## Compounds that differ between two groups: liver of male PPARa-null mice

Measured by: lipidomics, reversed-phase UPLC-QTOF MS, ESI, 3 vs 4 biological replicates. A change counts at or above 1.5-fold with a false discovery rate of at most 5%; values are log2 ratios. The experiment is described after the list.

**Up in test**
• Cer 18:1;O2/24:0; +1.6, 3/3 agree
• Cer 42:1;O2; +1.4, 3/3 agree
• PC 38:3; +1.3, 3/3 agree

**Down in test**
• TG 60:7; -4.0, 3/3 agree
• TG 50:5; -3.7, 3/3 agree
• SM 39:1;O2; -3.2, 3/3 agree
• SM 40:1;O2; -2.2, 3/3 agree
• SM 41:1;O2; -2.2, 3/3 agree
• SM 40:2;O2; -2.1, 3/3 agree
• PC O-34:3; -1.9, 3/3 agree
• SM 41:2;O2; -1.6, 3/3 agree
• TG 18:1_18:1_22:6; -1.0, 3/3 agree

What differed: PFOA vs vehicle. Male mice lacking PPARα were fed a diet modelled on typical American intake and given drinking water containing perfluorooctanoic acid (PFOA) or sucrose-only vehicle for 6–7 weeks, and their livers were profiled by lipidomics. PFOA is a persistent perfluorinated alkyl substance that activates the nuclear receptor PPARα, a master regulator of hepatic fatty acid oxidation, and can also act through other receptors such as CAR and PXR. These null mice are littermates of mice carrying human PPARα, so their changes show PFOA effects that do not depend on PPARα.

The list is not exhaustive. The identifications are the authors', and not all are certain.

Several sphingomyelin species are lower with PFOA while ceramides such as Cer 18:1;O2/24:0 are higher, suggesting a shift in sphingolipid metabolism that occurs without PPARα. A few triacylglycerols, notably highly unsaturated species such as TG 60:7, also fall sharply.